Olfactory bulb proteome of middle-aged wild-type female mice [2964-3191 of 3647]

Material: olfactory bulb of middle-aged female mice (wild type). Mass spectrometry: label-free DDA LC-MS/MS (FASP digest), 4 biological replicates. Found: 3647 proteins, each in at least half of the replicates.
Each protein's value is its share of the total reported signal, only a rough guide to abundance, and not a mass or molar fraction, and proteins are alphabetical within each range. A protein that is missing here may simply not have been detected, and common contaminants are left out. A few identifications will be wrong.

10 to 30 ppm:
- 1110059G10Rik (Uncharacterized protein KIAA1143 homolog)
- Aacs (Acetoacetyl-CoA synthetase)
- Abcb1a (ATP-dependent translocase ABCB1)
- Abcf3 (ATP-binding cassette sub-family F member 3)
- Actl6b (Actin-like protein 6B)
- Ag2 (Uncharacterized protein C11orf96 homolog)
- Ago1 (Protein argonaute-1)
- Ago3 (Protein argonaute-3)
- Agpat1 (1-acyl-sn-glycerol-3-phosphate acyltransferase alpha)
- Agpat3 (1-acyl-sn-glycerol-3-phosphate acyltransferase gamma)
- Ahdc1 (Transcription factor Gibbin)
- Aida (Axin interactor, dorsalization-associated protein)
- Amdhd2 (N-acetylglucosamine-6-phosphate deacetylase)
- Anxa11 (Annexin A11)
- Ap3s2 (AP-3 complex subunit sigma-2)
- Apba2 (Amyloid-beta A4 precursor protein-binding family A member 2)
- Araf (non-specific serine/threonine protein kinase)
- Arfgef3 (Brefeldin A-inhibited guanine nucleotide-exchange protein 3)
- Arl15 (ADP-ribosylation factor-like protein 15)
- Arl6ip4 (ADP-ribosylation factor-like protein 6-interacting protein 4)
- Arsa (Arylsulfatase A)
- Atrx (Transcriptional regulator ATRX)
- Babam1 (BRISC and BRCA1-A complex member 1)
- Bbs7 (BBSome complex member BBS7)
- Bckdhb (2-oxoisovalerate dehydrogenase subunit beta, mitochondrial)
- Bcl11a (BCL11 transcription factor A)
- Bcl2l2 (Bcl-2-like protein 2)
- Bin2 (Bridging integrator 2)
- Borcs7 (BLOC-1-related complex subunit 7)
- Brd2 (Bromodomain-containing protein 2)
- C4b (Complement C4-B)
- Cacna1c (Voltage-dependent L-type calcium channel subunit alpha-1C)
- Cacng2 (Voltage-dependent calcium channel gamma-2 subunit)
- Capn5 (Calpain-5)
- Capns1 (Calpain small subunit 1)
- Cbarp (Voltage-dependent calcium channel beta subunit-associated regulatory protein)
- Cbr4 (3-oxoacyl-[acyl-carrier-protein] reductase)
- Ccdc90b (Coiled-coil domain-containing protein 90B, mitochondrial)
- Cd2ap (CD2-associated protein)
- Cnbp (CCHC-type zinc finger nucleic acid binding protein)
- Cnpy3 (Protein canopy homolog 3)
- Col6a3 (Collagen, type VI, alpha 3)
- Commd3 (COMM domain-containing protein 3)
- Cope (Coatomer subunit epsilon)
- Copg2 (Coatomer subunit gamma-2)
- Cops7a (COP9 signalosome complex subunit 7a)
- Cops9 (COP9 signalosome complex subunit 9)
- Coro6 (Coronin-6)
- Cox7a2 (Cytochrome c oxidase subunit 7A2, mitochondrial)
- Cpsf1 (Cleavage and polyadenylation specificity factor subunit 1)
- Cpsf2 (Cleavage and polyadenylation specificity factor subunit 2)
- Cracd (Capping protein-inhibiting regulator of actin dynamics)
- Cyp2j9 (unspecific monooxygenase)
- Dagla (Diacylglycerol lipase-alpha)
- Dda1 (DET1- and DDB1-associated protein 1)
- Dip2a (Disco-interacting protein 2 homolog A)
- Dmxl1 (DmX-like protein 1)
- Dnajb14 (DnaJ homolog subfamily B member 14)
- Dnajb4 (DnaJ homolog subfamily B member 4)
- Dock1 (Dedicator of cytokinesis protein 1)
- Dpp10 (Inactive dipeptidyl peptidase 10)
- Drg1 (Developmentally-regulated GTP-binding protein 1)
- Dynll2 (Dynein light chain 2, cytoplasmic)
- Ecsit (Evolutionarily conserved signaling intermediate in Toll pathway, mitochondrial)
- Eif2s2 (Eukaryotic translation initiation factor 2 subunit 2)
- Endog (Endonuclease G, mitochondrial)
- Eno3 (Beta-enolase)
- Eps15 (Epidermal growth factor receptor substrate 15)
- Eps8l1 (Epidermal growth factor receptor kinase substrate 8-like protein 1)
- Ermp1 (Endoplasmic reticulum metallopeptidase 1)
- Evi5l (Ecotropic viral integration site 5 like)
- Fam107a (Actin-associated protein FAM107A)
- Fam163b (Protein FAM163B)
- Fbxl15 (F-box/LRR-repeat protein 15)
- Fgb (Fibrinogen beta chain)
- Fhip1b (FHF complex subunit HOOK-interacting protein 1B)
- Flot2 (Flotillin-2)
- Fn3k (Fructosamine-3-kinase)
- Fuom (Fucose mutarotase)
- Fxyd1 (Phospholemman)
- Fxyd7 (FXYD domain-containing ion transport regulator 7)
- Gab1 (GRB2-associated-binding protein 1)
- Gabrb2 (Gamma-aminobutyric acid receptor subunit beta-2)
- Gabrb3 (Gamma-aminobutyric acid receptor subunit beta-3)
- Gabrg2 (Gamma-aminobutyric acid receptor subunit gamma-2)
- Gamt (Guanidinoacetate N-methyltransferase)
- Gc (Vitamin D-binding protein)
- Glyatl3 (Glycine-N-acyltransferase-like protein 3)
- Gmds (GDP-mannose 4,6 dehydratase)
- Gns (N-acetylglucosamine-6-sulfatase)
- Gpatch11 (G patch domain-containing protein 11)
- Gpr162 (Probable G-protein coupled receptor 162)
- Grin2a (Glutamate receptor ionotropic, NMDA 2A)
- Gstt3 (Glutathione S-transferase theta-3)
- Gucy1b1 (Guanylate cyclase soluble subunit beta-1)
- Hacd3 (Very-long-chain (3R)-3-hydroxyacyl-CoA dehydratase 3)
- Hax1 (HCLS1-associated protein X-1)
- Hmg20a (High mobility group protein 20A)
- Hrg (Histidine-rich glycoprotein)
- Hsdl1 (Inactive hydroxysteroid dehydrogenase-like protein 1)
- Ilkap (Integrin-linked kinase-associated serine/threonine phosphatase 2C)
- Ipo13 (Importin-13)
- Ipo9 (Importin-9)
- Isca2 (Iron-sulfur cluster assembly 2 homolog, mitochondrial)
- Itgav (Integrin alpha-V)
- Itpka (Inositol-trisphosphate 3-kinase A)
- Itpr1 (Inositol 1,4,5-trisphosphate-gated calcium channel ITPR1)
- Kcnc4 (Voltage-gated potassium channel KCNC4)
- Lactb (Serine beta-lactamase-like protein LACTB, mitochondrial)
- Lars2 (Probable leucine--tRNA ligase, mitochondrial)
- Lclat1 (Lysocardiolipin acyltransferase 1)
- Ldhd (Probable D-lactate dehydrogenase, mitochondrial)
- Lrrc8c (Volume-regulated anion channel subunit LRRC8C)
- Lsm4 (U6 snRNA-associated Sm-like protein LSm4)
- Map4k5 (Mitogen-activated protein kinase kinase kinase kinase 5)
- Mea1 (Male-enhanced antigen 1)
- Memo1 (Protein MEMO1)
- Metap1d (Methionine aminopeptidase 1D, mitochondrial)
- Metap2 (Methionine aminopeptidase 2)
- Mrpl13 (Large ribosomal subunit protein uL13m)
- Mvp (Major vault protein)
- Myadm (Myeloid-associated differentiation marker)
- Nadk2 (NAD kinase 2, mitochondrial)
- Ncoa5 (Nuclear receptor coactivator 5)
- Ndc1 (Nucleoporin NDC1)
- Ndufaf2 (NADH dehydrogenase [ubiquinone] 1 alpha subcomplex assembly factor 2)
- Necab1 (N-terminal EF-hand calcium-binding protein 1)
- Nelfe (Negative elongation factor E)
- Nif3l1 (NIF3-like protein 1)
- Nit1 (Deaminated glutathione amidase)
- Nras (GTPase NRas)
- Nufip2 (FMR1-interacting protein NUFIP2)
- Nup210 (Nuclear pore membrane glycoprotein 210)
- P2rx7 (P2X purinoceptor 7)
- P33monox (Putative monooxygenase p33MONOX)
- Paf1 (RNA polymerase II-associated factor 1 homolog)
- Pam (Peptidyl-glycine alpha-amidating monooxygenase)
- Parp1 (Poly [ADP-ribose] polymerase)
- Pcdhgc5 (Protocadherin gamma-C5)
- Pds5b (Sister chromatid cohesion protein PDS5 homolog B)
- Pkia (cAMP-dependent protein kinase inhibitor alpha)
- Pld3 (5'-3' exonuclease PLD3)
- Podxl2 (Podocalyxin-like protein 2)
- Pogz (Pogo transposable element with ZNF domain)
- Prpf6 (Pre-mRNA-processing factor 6)
- Prune1 (Exopolyphosphatase PRUNE1)
- Psmb3 (Proteasome subunit beta type-3)
- Psmd14 (26S proteasome non-ATPase regulatory subunit 14)
- Psme3ip1 (PSME3-interacting protein)
- Ptbp1 (Polypyrimidine tract-binding protein 1)
- Ptpn4 (Tyrosine-protein phosphatase non-receptor type 4)
- Ptpn9 (Tyrosine-protein phosphatase non-receptor type 9)
- Ptprg (Receptor-type tyrosine-protein phosphatase gamma)
- Ptprn (Receptor-type tyrosine-protein phosphatase-like N)
- Ptpro (Receptor-type tyrosine-protein phosphatase O)
- Q6PIU9 (Uncharacterized protein FLJ45252 homolog)
- Rab11b (Ras-related protein Rab-11B)
- Rab39b (Ras-related protein Rab-39B)
- Rab3d (Ras-related protein Rab-3D)
- Rabggtb (Geranylgeranyl transferase type-2 subunit beta)
- Ramac (RNA guanine-N7 methyltransferase activating subunit)
- Rap1gap (Rap1 GTPase-activating protein 1)
- Rap2a (Ras-related protein Rap-2a)
- Rbfox2 (RNA binding protein fox-1 homolog 2)
- Rbm26 (RNA-binding protein 26)
- Rbm3 (RNA-binding protein 3)
- Rdh11 (Retinol dehydrogenase 11)
- Rfc5 (Replication factor C subunit 5)
- Rfk (Riboflavin kinase)
- Rims3 (Regulating synaptic membrane exocytosis protein 3)
- Rnf123 (E3 ubiquitin-protein ligase RNF123)
- Rnf7 (RING-box protein 2)
- Rps6kc1 (Ribosomal protein S6 kinase delta-1)
- Safb2 (Scaffold attachment factor B2)
- Samhd1 (Deoxynucleoside triphosphate triphosphohydrolase SAMHD1)
- Saraf (Store-operated calcium entry-associated regulatory factor)
- Sars2 (Serine--tRNA ligase, mitochondrial)
- Scin (Scinderin)
- Scly (Selenocysteine lyase)
- Scn4b (Sodium channel regulatory subunit beta-4)
- Scrn3 (Secernin-3)
- Scyl2 (SCY1-like protein 2)
- Serpinc1 (Antithrombin-III)
- Sestd1 (SEC14 domain and spectrin repeat-containing protein 1)
- Sh3gl3 (Endophilin-A3)
- Skic8 (Superkiller complex protein 8)
- Slc25a10 (Mitochondrial dicarboxylate carrier)
- Slc25a13 (Electrogenic aspartate/glutamate antiporter SLC25A13, mitochondrial)
- Slc38a3 (Sodium-coupled neutral amino acid transporter 3)
- Slc4a3 (Anion exchange protein 3)
- Slc4a7 (Sodium bicarbonate cotransporter 3)
- Smarca2 (SWI/SNF-related matrix-associated actin-dependent regulator of chromatin subfamily A member 2)
- Smug1 (Single-strand selective monofunctional uracil DNA glycosylase)
- Snapin (SNARE-associated protein Snapin)
- Snx17 (Sorting nexin-17)
- Sod3 (Extracellular superoxide dismutase [Cu-Zn])
- Sorbs1 (Sorbin and SH3 domain-containing protein 1)
- Spata2l (Spermatogenesis-associated protein 2-like protein)
- Stat5b (Signal transducer and activator of transcription 5B)
- Stk4 (Serine/threonine-protein kinase 4)
- Strn3 (Striatin-3)
- Sub1 (Activated RNA polymerase II transcriptional coactivator p15)
- Supt6h (Transcription elongation factor SPT6)
- Syvn1 (E3 ubiquitin-protein ligase synoviolin)
- Tars3 (Threonine--tRNA ligase 2, cytoplasmic)
- Tcf20 (Transcription factor 20)
- Thtpa (Thiamine-triphosphatase)
- Tmcc2 (Transmembrane and coiled-coil domains protein 2)
- Tmem121b (Transmembrane protein 121B)
- Tnpo1 (Transportin-1)
- Trpm3 (Transient receptor potential cation channel subfamily M member 3)
- Tsc22d1 (TSC22 domain family protein 1)
- Ttc9 (Tetratricopeptide repeat protein 9A)
- Ttc9b (Tetratricopeptide repeat protein 9B)
- Ubap2 (Ubiquitin-associated protein 2)
- Uckl1 (Uridine-cytidine kinase-like 1)
- Unc119 (Protein unc-119 homolog A)
- Uqcc2 (Ubiquinol-cytochrome c reductase complex assembly factor 2)
- Usp47 (Ubiquitin carboxyl-terminal hydrolase 47)
- Vps37a (Vacuolar protein sorting-associated protein 37A)
- Vps37b (Vacuolar protein sorting-associated protein 37B)
- Vps9d1 (VPS9 domain-containing protein 1)
- Wdr82 (WD repeat-containing protein 82)
- Wwox (WW domain-containing oxidoreductase)
- Yap1 (Transcriptional coactivator YAP1)
- Zfp512b (Zinc finger protein 512B)
- Znf207 (BUB3-interacting and GLEBS motif-containing protein ZNF207)
- Znf385b (Zinc finger protein 385B)